# TTLL7 (Tubulin polyglutamylase TTLL7) in Homo sapiens

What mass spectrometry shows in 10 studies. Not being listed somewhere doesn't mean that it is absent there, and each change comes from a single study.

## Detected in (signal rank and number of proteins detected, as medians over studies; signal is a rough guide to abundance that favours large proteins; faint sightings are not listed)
• NCI-H929 cells | no. 5900 of 8500 (1 study)
• D283 Med cells | no. 6300 of 9600 (1 study)

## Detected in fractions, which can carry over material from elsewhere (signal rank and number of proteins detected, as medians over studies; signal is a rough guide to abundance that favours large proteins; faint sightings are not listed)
• brain white matter, myelin | no. 110 of 4600 (1 study)

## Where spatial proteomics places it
• nucleus (UniProt gives cell projection and cilium) | NCI-H727 cells

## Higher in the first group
• human IMR90 lung fibroblasts | replicative senescence vs proliferative | 1.8x (n=4)
• human IMR90 lung fibroblasts | 8 uM Bortezomib (4 h) vs untreated, proliferative cells | 2.1x (n=4)
• H9 human embryonic stem cells differentiating into induced neurons by NGN2 induction | day 1 vs day 0 of neuronal differentiation | 4.2x (n=2)
• H9 human embryonic stem cells differentiating into induced neurons by NGN2 induction | day 2 vs day 0 of neuronal differentiation | 5.4x (n=2)
• H9 human embryonic stem cells differentiating into induced neurons by NGN2 induction | day 4 vs day 0 of neuronal differentiation | 3.2x (n=2)
• H9 human embryonic stem cells differentiating into induced neurons by NGN2 induction | day 6 vs day 0 of neuronal differentiation | 3.6x (n=2); this study has 3 more such comparisons
• human iPSC-derived cells carrying doxycycline-inducible NGN2, cultured feeder-free | day 7 of neuronal induction vs undifferentiated iPSCs | quantified only in Day 7 neurons (n=3)
• human iPSC-derived cells carrying doxycycline-inducible NGN2, cultured feeder-free | day 14 of neuronal induction vs undifferentiated iPSCs | quantified only in Day 14 neurons (n=3)
• human KOLF2.1J iPSCs differentiated into neurons in culture | day 3 of neuronal differentiation vs undifferentiated iPSCs | 10x (n=5)
• human KOLF2.1J iPSCs differentiated into neurons in culture | day 7 of neuronal differentiation vs undifferentiated iPSCs | 18x (n=5)
• human KOLF2.1J iPSCs differentiated into neurons in culture | day 10 of neuronal differentiation vs undifferentiated iPSCs | 19x (n=5)
• human KOLF2.1J iPSCs differentiated into neurons in culture | day 14 of neuronal differentiation vs undifferentiated iPSCs | 17x (n=5)
• human KOLF2.1J iPSCs differentiated into neurons in culture | day 21 of neuronal differentiation vs undifferentiated iPSCs | 12x (n=5)
• human OPM2 multiple myeloma cells | 3 nM carfilzomib (16 h) vs DMSO | 3x (n=3)

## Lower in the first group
• human NCI-H660 cells | compound T (48 h) vs DMSO | 1.6x (n=3)